Title: Drosophila melanogaster FIG4 (FIG4 phosphoinositide 5-phosphatase)

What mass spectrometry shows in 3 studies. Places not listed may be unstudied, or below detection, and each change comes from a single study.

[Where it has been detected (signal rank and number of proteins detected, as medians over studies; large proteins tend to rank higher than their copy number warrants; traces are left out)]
- prepupa [#4700 of 6900 (1 study)]

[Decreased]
- P. entomophila infection (16 h) vs uninfected, in dissected guts of adult female Drosophila melanogaster: 2.4× (n=5)
- Fl(2)d knockdown vs lacZ control knockdown, in Drosophila S2R+ cells: 2.6× (n=4)